PE 39:4

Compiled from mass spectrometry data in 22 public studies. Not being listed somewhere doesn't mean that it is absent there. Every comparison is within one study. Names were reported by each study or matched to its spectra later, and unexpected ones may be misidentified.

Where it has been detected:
  liver (Mus musculus); 4 studies
  kidney (Mus musculus); 3 studies
  skeletal muscle (Mus musculus); 3 studies
  sciatic nerve (Mus musculus); 3 studies
  Huh-7 Lok cells (Homo sapiens); 2 studies
  Huh7 cells (Homo sapiens); 1 study
  GSC 8-11 cells (Homo sapiens); 1 study
  skeletal muscle (Homo sapiens); 1 study
  muscle (Homo sapiens); 1 study
  blood plasma (Homo sapiens); 1 study
  prostate (Homo sapiens); 1 study
  22Rv1 cells (Homo sapiens); 1 study
  frontal cortex (Homo sapiens); 1 study
  adrenal gland (Mus musculus); 1 study
  brown adipose tissue (Mus musculus); 1 study
  small intestine (Mus musculus); 1 study
  blood plasma (Mus musculus); 1 study
  retina (Mus musculus); 1 study
  dorsal root ganglion (Mus musculus); 1 study
  epididymal adipose tissue (Mus musculus); 1 study
  cerebral cortex (Mus musculus); 1 study
  heart (Mus musculus); 1 study
  distal colon (Rattus norvegicus); 1 study
  colon (Rattus norvegicus); 1 study
  intestinal neoplasm (Rattus norvegicus); 1 study

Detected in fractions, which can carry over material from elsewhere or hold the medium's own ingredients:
  frontal cortex, extracellular vesicles (Homo sapiens); 1 study
  gastrocnemius muscle, mitochondria (Rattus norvegicus); 1 study

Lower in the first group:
  kidney of 8-10 week old male C57BL/6J mice; Fads2 knockout vs wild type: 1.8-fold (n=3)
  kidney of mice; db/db diabetic vs db/m control: 1.9-fold (n=5)
  liver of 8-10 week old male C57BL/6J mice; Fads2 knockout vs wild type: 2.2-fold (n=3)
  femoral muscle of male C57BL/6J mice; aged (112 weeks) vs young (8 weeks): 2-fold (n=5)